**Glycine max chitinase (GLYMA_19G245400) [I1NCA0]**

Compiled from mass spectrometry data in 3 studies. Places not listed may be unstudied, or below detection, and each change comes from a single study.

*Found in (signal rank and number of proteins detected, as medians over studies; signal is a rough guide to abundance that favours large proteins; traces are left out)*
- radicle — no. 1100 of 3100 (1 study)
- tofu — no. 860 of 1300 (1 study)
- miso (microbial community with Glycine max) — no. 810 of 1200 (1 study)
- root — no. 2200 of 5500 (1 study)